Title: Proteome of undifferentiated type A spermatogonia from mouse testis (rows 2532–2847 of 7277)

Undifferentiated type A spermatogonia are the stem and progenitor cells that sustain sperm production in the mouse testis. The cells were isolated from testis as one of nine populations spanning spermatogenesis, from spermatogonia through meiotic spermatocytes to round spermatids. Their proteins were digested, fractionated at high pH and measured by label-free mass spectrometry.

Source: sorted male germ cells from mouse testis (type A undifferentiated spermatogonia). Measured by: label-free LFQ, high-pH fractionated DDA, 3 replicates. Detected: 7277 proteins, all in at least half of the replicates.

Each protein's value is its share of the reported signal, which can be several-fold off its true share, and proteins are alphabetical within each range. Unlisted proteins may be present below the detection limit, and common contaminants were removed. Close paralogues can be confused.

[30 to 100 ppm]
Actbl2
Adissp
Adprs
Apoo
Arap1
Arf5
Arf6
Arhgap35
Arih2
Arpc5l
Asap1
Asrgl1
Atg2b
Atg3
Atl2
Atm
Atp1b3
Atp5f1e
Atp6v0d1
Aurkb
Bckdha
Bola1
Brat1
Brcc3
Brdt
Camk2g
Carhsp1
Cbr3
Ccdc124
Ccdc61
Ccnk
Cdca8
Cdk12
Cdkn2aipnl
Cdkn2c
Celf2
Chmp7
Chn1
Clasp2
Clcc1
Cnot11
Cog1
Cog2
Cog5
Cog7
Coprs
Cops7b
Cops9
Coq9
Coro7
Cpq
Cpsf4
Cpt1a
Creb1
Crk
Ctbp2
Ctc1
Cwc27
Cxxc1
Cyp20a1
Decr1
Dennd4c
Derpc
Dhcr7
Dimt1
Dmd
Dnajc12
Dnajc19
Dock3
Dpf2
Dpm1
Dvl1
Dym
Dynll1
Eci2
Emc2
Emc3
Epm2aip1
Ermp1
Exoc5
Exosc6
Ezr
Fahd1
Fam221a
Fastkd5
Fau
Flii
Gapvd1
Gatm
Gcc2
Gga1
Gmpr
Gna11
Gpn3
Gtse1
Guk1
Hdhd2
Hdhd5
Hexa
Hexb
Hjurp
Hmmr
Hpcal1
Hpf1
Hspbp1
Ift172
Igf2bp2
Impa2
Incenp
Inppl1
Ints2
Kdm5b
Kif3b
Kif3c
Kifc1
Klc4
Kmt2d
Kpna1
Lage3
Lamp1
Lgals7
Lhpp
Llgl1
Lrp1
Lsm14a
Lsp1
Luc7l
Maco1
Mad2l1
Map2k4
Map3k15
Map7d1
Mcat
Mcts2
Meaf6
Med17
Melk
Mff
Mfn1
Mia2
Micos13
Mix23
Mkln1
Morc2a
Mphosph8
Mrpl3
Mrpl40
Mrpl41
Mrpl49
Mrps26
Mrps34
Mrps35
Mrps7
Mrps9
Mrtfb
Mthfd2
Mtmr14
Mtmr2
Mtmr7
Mvp
Myo9a
Myo9b
Naalad2
Ncoa5
Ndrg3
Ndufb3
Ndufb5
Ndufc2
Nes
Nf1
Nfatc2ip
Ngdn
Niban2
Nif3l1
Nipsnap1
Nisch
Nit1
Nkrf
Nlrp12
Nmral1
Nop10
Nrde2
Nsd2
Nsun5
Nudcd2
Nudt3
Nxn
Ogfr
Oplah
Orc5
Oxr1
Pak4
Pals1
Paox
Papss1
Parp2
Pcyt2
Pde12
Pdk1
Pdlim1
Pex3
Pfkl
Pi4kb
Pigk
Pigt
Pikfyve
Pisd
Pmm2
Pno1
Pnp
Polr3b
Ppfibp1
Ppil3
Ppp4r1
Ppp4r3b
Preb
Prpf39
Psme4
Psmg3
Pus1
Pwp1
Pym1
Rabgap1
Rad51
Ralb
Ralgapa1
Ralgapa2
Rars2
Rbfox2/Rbfox1
Rbm12b1
Rbm26
Rbm44
Rbm7
Rbp1
Recql
Rer1
Rhot2
Riox1
Rnf213
Rras
Rrp1
Sap130
Sap30bp
Sbf1
Sbno2
Scfd2
Scmh1
Septin10
Sgk3
Slain2
Slc25a11
Slx9
Smap1
Smg1
Smg6
Snx4
Spc24
Spcs1
Spin1
Sqstm1
Sra1
Srgap2
Sri
Ssr4
Stim1
Stx17
Synrg
Taf5
Taf6l
Taf7
Tax1bp1
Tbcc
Tbce
Thada
Thnsl1
Thoc6
Thyn1
Timm9
Tma16
Tmed4
Tmem209
Tmem43
Tmx1
Tnrc6b
Tns3
Tor1aip1
Trappc12
Trim6
Triobp
Trmt11
Tsc22d3
Tsr2
Ttc33
Tusc3
Txndc9
Ube2h
Ubl5
Ubxn7
Utf1
Utp25
Vps25
Vps29
Vps51
Vps52
Vta1
Vwa8
Wdr35
Wdr45b
Wdr62
Xpo4
Zc3h4
Zmym3
Znf830
Zng1
Znrd2
Zwint